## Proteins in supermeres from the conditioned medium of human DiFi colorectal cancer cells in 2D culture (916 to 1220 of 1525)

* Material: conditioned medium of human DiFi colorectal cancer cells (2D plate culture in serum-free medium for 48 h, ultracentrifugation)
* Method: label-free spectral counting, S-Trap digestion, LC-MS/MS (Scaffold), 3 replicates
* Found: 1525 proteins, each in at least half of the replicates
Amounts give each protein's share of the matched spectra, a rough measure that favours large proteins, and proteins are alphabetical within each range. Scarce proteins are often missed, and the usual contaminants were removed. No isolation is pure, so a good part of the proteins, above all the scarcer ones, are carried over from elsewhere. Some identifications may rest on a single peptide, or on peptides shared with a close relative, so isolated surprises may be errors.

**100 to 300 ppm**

| gene | protein | usual location |
| --- | --- | --- |
| ABCE1 | ATP-binding cassette sub-family E member 1 | cytoplasm and mitochondrion |
| ABHD11 | sn-1-specific diacylglycerol lipase ABHD11 | mitochondrion |
| ACAA1 | 3-ketoacyl-CoA thiolase, peroxisomal | peroxisome |
| ACO2 | Aconitate hydratase, mitochondrial | mitochondrion |
| ACOT7 | Cytosolic acyl coenzyme A thioester hydrolase | cytoplasm and cytosol |
| ACP3 | Prostatic acid phosphatase | secreted and cell membrane |
| ADAM17 | Disintegrin and metalloproteinase domain-containing protein 17 | cell membrane |
| ADAR | Double-stranded RNA-specific adenosine deaminase | cytoplasm and nucleus |
| ADD3 | Gamma-adducin | cytoplasm and cytoskeleton |
| ADGRG1 | Adhesion G-protein coupled receptor G1 | cell membrane and secreted |
| AGA | N(4)-(beta-N-acetylglucosaminyl)-L-asparaginase | lysosome |
| AIMP1 | Aminoacyl tRNA synthase complex-interacting multifunctional protein 1 | nucleus and cytoplasm |
| AK1 | Adenylate kinase isoenzyme 1 | cytoplasm |
| AK3 | GTP:AMP phosphotransferase AK3, mitochondrial | mitochondrion |
| ALAD | Delta-aminolevulinic acid dehydratase | cytoplasm and cytosol |
| ALDH2 | Aldehyde dehydrogenase, mitochondrial | mitochondrion |
| ANXA3 | Annexin A3 |  |
| AP1G2 | AP-1 complex subunit gamma-like 2 | Golgi and cytoplasmic vesicle membrane |
| AP1S1 | AP-1 complex subunit sigma-1A | Golgi and cytoplasmic vesicle membrane |
| AP3D1 | AP-3 complex subunit delta-1 | cytoplasm and Golgi |
| ARF3 | ADP-ribosylation factor 3 | Golgi and cytoplasm |
| ARPC5 | Actin-related protein 2/3 complex subunit 5 | cytoplasm and cytoskeleton |
| ATP5F1B | ATP synthase F(1) complex subunit beta, mitochondrial | mitochondrion |
| B4GALT3 | Beta-1,4-galactosyltransferase 3 | Golgi |
| B4GALT5 | Beta-1,4-galactosyltransferase 5 | Golgi |
| BCCIP | BRCA2 and CDKN1A-interacting protein | nucleus and cytoplasm |
| BIN1 | Myc box-dependent-interacting protein 1 | nucleus and cytoplasm |
| BLVRA | Biliverdin reductase A | cytoplasm and cytosol |
| BLVRB | Flavin reductase (NADPH) | cytoplasm |
| C11orf54 | Ester hydrolase C11orf54 | nucleus and cytoplasm |
| C1R | Complement C1r subcomponent | secreted and cell surface |
| C3 | Complement C3 | secreted and cell surface |
| CAD | Multifunctional protein CAD | cytoplasm and nucleus |
| CALM1 | Calmodulin-1 | cytoplasm and cytoskeleton |
| CASP3 | Caspase-3 | cytoplasm |
| CBSL | Cystathionine beta-synthase-like protein |  |
| CCAR1 | Cell division cycle and apoptosis regulator protein 1 | cytoplasm and perinuclear region |
| CCAR2 | Cell cycle and apoptosis regulator protein 2 | nucleus and cytoplasm |
| CCDC6 | Coiled-coil domain-containing protein 6 | cytoplasm and cytoskeleton |
| CD44 | CD44 antigen | cell membrane and cell projection |
| CEACAM6 | Cell adhesion molecule CEACAM6 | cell membrane and apical cell membrane |
| CHORDC1 | Cysteine and histidine-rich domain-containing protein 1 |  |
| CKB | Creatine kinase B-type | cytoplasm and cytosol |
| CLIC4 | Chloride intracellular channel protein 4 | cytoplasm and cytoskeleton |
| CLTA | Clathrin light chain A | cytoplasmic vesicle membrane and membrane |
| CMAS | N-acylneuraminate cytidylyltransferase | nucleus |
| CNOT1 | CCR4-NOT transcription complex subunit 1 | cytoplasm and p-body |
| COPG2 | Coatomer subunit gamma-2 | cytoplasm and cytosol |
| CREG1 | Protein CREG1 | secreted |
| CRIM1 | Cysteine-rich motor neuron 1 protein | secreted and cell membrane |
| CST7 | Cystatin-F | secreted and cytoplasm |
| CSTB | Cystatin-B | cytoplasm and nucleus |
| CTBP2 | C-terminal-binding protein 2 | nucleus and synapse |
| CTH | Cystathionine gamma-lyase | cytoplasm |
| CTNNBL1 | Beta-catenin-like protein 1 | nucleus and cytoplasm |
| CUL3 | Cullin-3 | nucleus and Golgi |
| CYFIP1 | Cytoplasmic FMR1-interacting protein 1 | cytoplasm and perinuclear region |
| DCBLD1 | Discoidin, CUB and LCCL domain-containing protein 1 | membrane |
| DCUN1D1 | DCN1-like protein 1 | nucleus and cytoplasm |
| DCXR | L-xylulose reductase | membrane |
| DDX21 | Nucleolar RNA helicase 2 | nucleus and nucleolus |
| DDX3X | ATP-dependent RNA helicase DDX3X | cell membrane and nucleus |
| DEK | Protein DEK | nucleus |
| DIAPH2 | Protein diaphanous homolog 2 | cytoplasm and cytosol |
| DKC1 | H/ACA ribonucleoprotein complex subunit DKC1 | nucleus and nucleolus |
| DLG1 | Disks large homolog 1 | cell membrane and basolateral cell membrane |
| DNAJC10 | DnaJ homolog subfamily C member 10 | endoplasmic reticulum |
| DNPEP | Aspartyl aminopeptidase | cytoplasm |
| DUT | Deoxyuridine 5'-triphosphate nucleotidohydrolase, mitochondrial | nucleus and mitochondrion |
| ECI1 | Enoyl-CoA delta isomerase 1, mitochondrial | mitochondrion |
| EEF1E1 | Eukaryotic translation elongation factor 1 epsilon-1 | cytoplasm and cytosol |
| EFHD2 | EF-hand domain-containing protein D2 | membrane raft |
| EIF2S2 | Eukaryotic translation initiation factor 2 subunit 2 | cytoplasm and cytosol |
| EIF3D | Eukaryotic translation initiation factor 3 subunit D | cytoplasm |
| EIF3J | Eukaryotic translation initiation factor 3 subunit J | cytoplasm |
| EIF4E2 | Eukaryotic translation initiation factor 4E type 2 | cytoplasm and p-body |
| EIF4G2 | Eukaryotic translation initiation factor 4 gamma 2 |  |
| EIF5 | Eukaryotic translation initiation factor 5 | cytoplasm |
| ENOPH1 | Enolase-phosphatase E1 | cytoplasm and nucleus |
| ENOSF1 | Mitochondrial enolase superfamily member 1 | mitochondrion |
| EPDR1 | Mammalian ependymin-related protein 1 | lysosome and secreted |
| EPHA1 | Ephrin type-A receptor 1 | cell membrane |
| EPHB3 | Ephrin type-B receptor 3 | cell membrane and cell projection |
| EPHX2 | Bifunctional epoxide hydrolase 2 | cytoplasm and peroxisome |
| EPPK1 | Epiplakin | cytoplasm and cytoskeleton |
| EXOSC2 | Exosome complex component RRP4 | cytoplasm and nucleus |
| EXOSC8 | Exosome complex component RRP43 | cytoplasm and nucleus |
| EXOSC9 | Exosome complex component RRP45 | cytoplasm and nucleus |
| F11R | Junctional adhesion molecule A | cell junction and tight junction |
| FAM3C | Protein FAM3C | secreted and cytoplasmic vesicle |
| FGFBP1 | Fibroblast growth factor-binding protein 1 | secreted and extracellular space |
| FKBP9 | Peptidyl-prolyl cis-trans isomerase FKBP9 | endoplasmic reticulum |
| FLII | Protein flightless-1 homolog | nucleus and cytoplasm |
| FNTA | Protein farnesyltransferase/geranylgeranyltransferase type-1 subunit alpha |  |
| FNTB | Protein farnesyltransferase subunit beta |  |
| FSTL3 | Follistatin-related protein 3 | secreted and nucleus |
| FTO | Alpha-ketoglutarate-dependent dioxygenase FTO | nucleus and cytoplasm |
| FURIN | Furin | Golgi and cell membrane |
| FUT11 | GDP-fucose protein O-fucosyltransferase 4 | endoplasmic reticulum |
| FUT8 | Alpha-(1,6)-fucosyltransferase | Golgi |
| GALE | UDP-glucose 4-epimerase |  |
| GALK2 | N-acetylgalactosamine kinase |  |
| GALNT5 | Polypeptide N-acetylgalactosaminyltransferase 5 | Golgi |
| GM2A | Ganglioside GM2 activator | lysosome |
| GMPPB | Mannose-1-phosphate guanylyltransferase catalytic subunit beta | cytoplasm |
| GNPNAT1 | Glucosamine 6-phosphate N-acetyltransferase | Golgi and endosome membrane |
| GORASP2 | Golgi reassembly-stacking protein 2 | Golgi and endoplasmic reticulum |
| GUSB | Beta-glucuronidase | lysosome |
| H2AX | Histone H2AX | nucleus and chromosome |
| H3-3A | Histone H3.3 | nucleus and chromosome |
| HDAC1 | Histone deacetylase 1 | nucleus |
| HDHD2 | Haloacid dehalogenase-like hydrolase domain-containing protein 2 |  |
| HDLBP | Vigilin | cytoplasm and nucleus |
| HIBADH | 3-hydroxyisobutyrate dehydrogenase, mitochondrial | mitochondrion |
| HINT1 | Adenosine 5'-monophosphoramidase HINT1 | cytoplasm and nucleus |
| HLA-B | HLA class I histocompatibility antigen, B alpha chain | cell membrane and endoplasmic reticulum |
| HMGA1 | High mobility group protein HMG-I/HMG-Y | nucleus and chromosome |
| HNRNPA3 | Heterogeneous nuclear ribonucleoprotein A3 | nucleus |
| HNRNPH1 | Heterogeneous nuclear ribonucleoprotein H | nucleus and nucleoplasm |
| HSD17B4 | Peroxisomal multifunctional enzyme type 2 | peroxisome |
| IDH2 | Isocitrate dehydrogenase [NADP], mitochondrial | mitochondrion |
| IDUA | Alpha-L-iduronidase | lysosome |
| IGFBP3 | Insulin-like growth factor-binding protein 3 | secreted and nucleus |
| ITGA6 | Integrin alpha-6 | cell membrane |
| KHSRP | Far upstream element-binding protein 2 | nucleus and cytoplasm |
| KLC1 | Kinesin light chain 1 | cell projection and growth cone |
| KLK1 | Kallikrein-1 |  |
| KPNA6 | Importin subunit alpha-7 |  |
| LAMA3 | Laminin subunit alpha-3 | secreted and extracellular space |
| LAMB3 | Laminin subunit beta-3 | secreted and extracellular space |
| LAMP1 | Lysosome-associated membrane glycoprotein 1 | lysosome and endosome membrane |
| LAMTOR3 | Ragulator complex protein LAMTOR3 | late endosome membrane |
| LARGE2 | Xylosyl- and glucuronyltransferase LARGE2 | Golgi |
| LMAN1 | Protein ERGIC-53 | endoplasmic reticulum and Golgi |
| LPP | Lipoma-preferred partner | nucleus and cytoplasm |
| LSM2 | U6 snRNA-associated Sm-like protein LSm2 | nucleus |
| LSM6 | U6 snRNA-associated Sm-like protein LSm6 | cytoplasm and nucleus |
| LSR | Lipolysis-stimulated lipoprotein receptor | cell membrane and cell junction |
| LUC7L2 | Putative RNA-binding protein Luc7-like 2 | nucleus and nucleoplasm |
| LYZ | Lysozyme C | secreted |
| MACROH2A1 | Core histone macro-H2A.1 | nucleus and chromosome |
| MAN1B1 | Endoplasmic reticulum mannosyl-oligosaccharide 1,2-alpha-mannosidase | endoplasmic reticulum |
| MAN2A1 | Alpha-mannosidase 2 | Golgi |
| MANSC1 | MANSC domain-containing protein 1 | membrane |
| MAPK3 | Mitogen-activated protein kinase 3 | cytoplasm and nucleus |
| MATR3 | Matrin-3 | nucleus |
| MBTPS1 | Membrane-bound transcription factor site-1 protease | endoplasmic reticulum and Golgi |
| MCM4 | DNA replication licensing factor MCM4 | nucleus and chromosome |
| MEMO1 | Protein MEMO1 |  |
| MFAP2 | Microfibrillar-associated protein 2 | secreted and extracellular space |
| MME | Neprilysin | cell membrane |
| MSLN | Mesothelin | cell membrane and Golgi |
| MYG1 | MYG1 exonuclease | nucleus and nucleoplasm |
| MYL6B | Myosin light chain 6B |  |
| MYO6 | Unconventional myosin-VI | Golgi and nucleus |
| NAA10 | N-alpha-acetyltransferase 10 | cytoplasm and nucleus |
| NAA15 | N-alpha-acetyltransferase 15, NatA auxiliary subunit | cytoplasm and nucleus |
| NAA20 | N-alpha-acetyltransferase 20 | cytoplasm and nucleus |
| NAGA | Alpha-N-acetylgalactosaminidase | lysosome |
| NCSTN | Nicastrin | membrane and cytoplasmic vesicle membrane |
| NDRG1 | Protein NDRG1 | cytoplasm and cytosol |
| NDRG3 | Protein NDRG3 |  |
| NECTIN1 | Nectin-1 | cell membrane and cell junction |
| NECTIN4 | Nectin-4 | cell membrane and cell junction |
| NIF3L1 | NIF3-like protein 1 | cytoplasm and nucleus |
| NIPSNAP3A | Protein NipSnap homolog 3A | cytoplasm and cytosol |
| NIT1 | Deaminated glutathione amidase | mitochondrion and cytoplasm |
| NLN | Neurolysin, mitochondrial | mitochondrion and cytoplasm |
| NMT1 | Glycylpeptide N-tetradecanoyltransferase 1 | cytoplasm and cytosol |
| NPM3 | Nucleoplasmin-3 | nucleus and nucleolus |
| NUP214 | Nuclear pore complex protein Nup214 | nucleus and nuclear pore complex |
| NUP54 | Nucleoporin p54 | nucleus and nuclear pore complex |
| NUP58 | Nucleoporin p58/p45 | nucleus and nuclear pore complex |
| NUP88 | Nuclear pore complex protein Nup88 | nucleus and nuclear pore complex |
| NUTF2 | Nuclear transport factor 2 | cytoplasm and cytosol |
| OAF | Out at first protein homolog |  |
| OGFOD1 | Prolyl 3-hydroxylase OGFOD1 | cytoplasm and nucleus |
| OLFM4 | Olfactomedin-4 | secreted and extracellular space |
| OPLAH | 5-oxoprolinase | cytoplasm and cytosol |
| OSGEP | tRNA N6-adenosine threonylcarbamoyltransferase | cytoplasm and nucleus |
| PAPOLA | Poly(A) polymerase alpha | cytoplasm and nucleus |
| PBDC1 | Protein PBDC1 |  |
| PCDH1 | Protocadherin-1 | cell junction and cell membrane |
| PCID2 | PCI domain-containing protein 2 | cytoplasm and nucleus |
| PCMT1 | Protein-L-isoaspartate(D-aspartate) O-methyltransferase | cytoplasm and cytosol |
| PCSK5 | Proprotein convertase subtilisin/kexin type 5 | secreted and endomembrane system |
| PCYT2 | Ethanolamine-phosphate cytidylyltransferase |  |
| PDCD10 | Programmed cell death protein 10 | cytoplasm and Golgi |
| PITHD1 | PITH domain-containing protein 1 | cytoplasm |
| PLAA | Phospholipase A-2-activating protein | nucleus and cytoplasm |
| PLPBP | Pyridoxal phosphate homeostasis protein |  |
| PLRG1 | Pleiotropic regulator 1 | nucleus |
| PLXNA1 | Plexin-A1 | cell membrane |
| PLXNB1 | Plexin-B1 | cell membrane and secreted |
| PPM1A | Protein phosphatase 1A | nucleus and cytoplasm |
| PPM1B | Protein phosphatase 1B | cytoplasm and cytosol |
| PPP2CA | Serine/threonine-protein phosphatase 2A catalytic subunit alpha isoform | cytoplasm and nucleus |
| PPP2R2A | Serine/threonine-protein phosphatase 2A 55 kDa regulatory subunit B alpha isoform |  |
| PPP6C | Serine/threonine-protein phosphatase 6 catalytic subunit | mitochondrion and cytoplasm |
| PRKACA | cAMP-dependent protein kinase catalytic subunit alpha | cytoplasm and cell membrane |
| PRMT5 | Protein arginine N-methyltransferase 5 | cytoplasm and nucleus |
| PROCR | Endothelial protein C receptor | membrane |
| PRPF8 | Pre-mRNA-processing-splicing factor 8 | nucleus |
| PSMC6 | 26S proteasome regulatory subunit 10B | cytoplasm and nucleus |
| PSMD6 | 26S proteasome non-ATPase regulatory subunit 6 |  |
| PSME3 | Proteasome activator complex subunit 3 | nucleus and cytoplasm |
| PSPC1 | Paraspeckle component 1 | nucleus and nucleolus |
| PSPH | Phosphoserine phosphatase | cytoplasm and cytosol |
| PTPRD | Receptor-type tyrosine-protein phosphatase delta | membrane |
| PUDP | Pseudouridine-5'-phosphatase |  |
| PURA | Transcriptional activator protein Pur-alpha | nucleus |
| QNG1 | Queuosine 5'-phosphate N-glycosylase/hydrolase |  |
| RAB2A | Ras-related protein Rab-2A | endoplasmic reticulum and melanosome |
| RABGAP1 | Rab GTPase-activating protein 1 | cytoplasm and cytosol |
| RABL6 | Rab-like protein 6 | cytoplasm and nucleus |
| RAE1 | mRNA export factor RAE1 | cytoplasm and nucleus |
| RANBP3 | Ran-binding protein 3 | cytoplasm and nucleus |
| RAP1GDS1 | Rap1 GTPase-GDP dissociation stimulator 1 | cytoplasm and cytosol |
| RBBP5 | Retinoblastoma-binding protein 5 | nucleus |
| RBM8A | RNA-binding protein 8A | nucleus and cytoplasm |
| RCC1 | Regulator of chromosome condensation | nucleus and chromosome |
| REN | Renin | secreted and membrane |
| RIDA | 2-iminobutanoate/2-iminopropanoate deaminase | cytoplasm and nucleus |
| RNASE4 | Ribonuclease 4 | secreted |
| RPA3 | Replication protein A 14 kDa subunit | nucleus |
| RPL30 | Large ribosomal subunit protein eL30 | cytoplasm |
| RPL5 | Large ribosomal subunit protein uL18 | cytoplasm and nucleus |
| RPLP2 | Large ribosomal subunit protein P2 |  |
| RPS15A | Small ribosomal subunit protein uS8 | cytoplasm and nucleus |
| RPS2 | Small ribosomal subunit protein uS5 | cytoplasm and nucleus |
| RPS5 | Small ribosomal subunit protein uS7 | cytoplasm and nucleus |
| RPS7 | Small ribosomal subunit protein eS7 | cytoplasm and cytoskeleton |
| RRP9 | U3 small nucleolar RNA-interacting protein 2 | nucleus and nucleolus |
| RSU1 | Ras suppressor protein 1 |  |
| S100A4 | Protein S100-A4 | secreted and nucleus |
| SCLY | Selenocysteine lyase | cytoplasm and cytosol |
| SDC4 | Syndecan-4 | membrane and secreted |
| SEC13 | Protein SEC13 homolog | cytoplasmic vesicle and copii-coated vesicle membrane |
| SEC23IP | SEC23-interacting protein | cytoplasmic vesicle and copii-coated vesicle membrane |
| SF3B1 | Splicing factor 3B subunit 1 | nucleus |
| SF3B6 | Splicing factor 3B subunit 6 | nucleus |
| SMARCC2 | SWI/SNF complex subunit SMARCC2 | nucleus |
| SMOC2 | SPARC-related modular calcium-binding protein 2 | secreted and extracellular space |
| SNRPGP15 | Putative small nuclear ribonucleoprotein G-like protein 15 | nucleus |
| SNX1 | Sorting nexin-1 | endosome membrane and Golgi |
| SRC | Proto-oncogene tyrosine-protein kinase Src | cell membrane and mitochondrion |
| SRI | Sorcin | cytoplasm and sarcoplasmic reticulum membrane |
| SRRT | Serrate RNA effector molecule homolog | nucleus and nucleoplasm |
| SRSF2 | Serine/arginine-rich splicing factor 2 | nucleus and nucleoplasm |
| SRSF3 | Serine/arginine-rich splicing factor 3 | nucleus and cytoplasm |
| ST3GAL4 | CMP-N-acetylneuraminate-beta-galactosamide-alpha-2,3-sialyltransferase 4 | Golgi and secreted |
| STARD10 | START domain-containing protein 10 | cell projection and cilium |
| TGFB1 | Transforming growth factor beta-1 proprotein | secreted and extracellular space |
| THOC2 | THO complex subunit 2 | nucleus and cytoplasm |
| TK1 | Thymidine kinase, cytosolic | cytoplasm |
| TMEM132A | Transmembrane protein 132A | Golgi and endoplasmic reticulum |
| TNFRSF1B | Tumor necrosis factor receptor superfamily member 1B | cell membrane and secreted |
| TNFRSF21 | Tumor necrosis factor receptor superfamily member 21 | cell membrane |
| TNFSF15 | Tumor necrosis factor ligand superfamily member 15 | membrane and secreted |
| TOP1 | DNA topoisomerase 1 | nucleus and nucleolus |
| TP53I3 | Quinone oxidoreductase PIG3 |  |
| TRIM2 | Tripartite motif-containing protein 2 | cytoplasm |
| TRIP10 | Cdc42-interacting protein 4 | cytoplasm and cytoskeleton |
| TSKU | Tsukushi | secreted |
| TSNAX | Translin-associated protein X | cytoplasm and perinuclear region |
| TWF2 | Twinfilin-2 | cytoplasm and cytoskeleton |
| TWSG1 | Twisted gastrulation protein homolog 1 | secreted |
| TYRO3 | Tyrosine-protein kinase receptor TYRO3 | cell membrane |
| U2AF1L5 | Splicing factor U2AF 35 kDa subunit-like protein |  |
| U2SURP | U2 snRNP-associated SURP motif-containing protein | nucleus |
| UBE2D3 | Ubiquitin-conjugating enzyme E2 D3 | cell membrane and endosome membrane |
| UBE2K | Ubiquitin-conjugating enzyme E2 K | cytoplasm |
| UBE2M | NEDD8-conjugating enzyme Ubc12 |  |
| UBE2V2 | Ubiquitin-conjugating enzyme E2 variant 2 |  |
| UFL1 | E3 UFM1-protein ligase 1 | endoplasmic reticulum and cytoplasm |
| VASP | Vasodilator-stimulated phosphoprotein | cytoplasm and cytoskeleton |
| VAT1 | Synaptic vesicle membrane protein VAT-1 homolog | cytoplasm and mitochondrion |
| WDR43 | WD repeat-containing protein 43 | nucleus and nucleolus |
| XYLT1 | Xylosyltransferase 1 | Golgi and secreted |
| ZC3H15 | Zinc finger CCCH domain-containing protein 15 | cytoplasm and nucleus |

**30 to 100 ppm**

| gene | protein | usual location |
| --- | --- | --- |
| B3GAT3 | Galactosylgalactosylxylosylprotein 3-beta-glucuronosyltransferase 3 | Golgi |
| BTF3L4 | Transcription factor BTF3 homolog 4 |  |
| C1GALT1C1 | C1GALT1-specific chaperone 1 | membrane |
| C1RL | Complement C1r subcomponent-like protein | secreted |
| CDCP1 | CUB domain-containing protein 1 | cell membrane and secreted |
| CUTA | Protein CutA |  |
| DNAJC8 | DnaJ homolog subfamily C member 8 | nucleus |
| ELAVL1 | ELAV-like protein 1 | cytoplasm and nucleus |
| FKBP1A | Peptidyl-prolyl cis-trans isomerase FKBP1A | cytoplasm and cytosol |
| GLRX3 | Glutaredoxin-3 | cytoplasm and cytosol |
| KIF23 | Kinesin-like protein KIF23 | nucleus and cytoplasm |
| LRP6 | Low-density lipoprotein receptor-related protein 6 | cell membrane and endoplasmic reticulum |
| MAPK14 | Mitogen-activated protein kinase 14 | cytoplasm and nucleus |
| ME2 | NAD-dependent malic enzyme, mitochondrial | mitochondrion |
| PAK1 | Serine/threonine-protein kinase PAK 1 | cytoplasm and cell junction |
| PUS7 | Pseudouridylate synthase 7 homolog | nucleus |
| RPLP1 | Large ribosomal subunit protein P1 |  |
| SDC1 | Syndecan-1 | membrane and secreted |
| SHPK | Sedoheptulokinase | cytoplasm |
| SORL1 | Sortilin-related receptor | Golgi and endosome membrane |
| TIAL1 | Nucleolysin TIAR | nucleus and cytoplasm |
| TIMP4 | Metalloproteinase inhibitor 4 | secreted |
| TRIM25 | E3 ubiquitin/ISG15 ligase TRIM25 | cytoplasm and stress granule |
| UBLCP1 | Ubiquitin-like domain-containing CTD phosphatase 1 | nucleus |
| WDR77 | Methylosome protein WDR77 | nucleus and cytoplasm |